Title: Saposin B-type domain-containing protein (CELE_F30A10.14), Caenorhabditis elegans [A5Z2U9]

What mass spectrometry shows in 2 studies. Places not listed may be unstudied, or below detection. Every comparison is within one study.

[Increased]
* whole adult C. elegans worms | day 5 vs day 1 of adulthood, wild type | 1.7× (n=4)
* whole adult C. elegans worms | day 15 vs day 1 of adulthood, wild type | 5.4× (n=4)
* whole adult Caenorhabditis elegans worms fed E. coli HT115 | adult day 12 vs adult day 2, both control RNAi | 12× (n=5)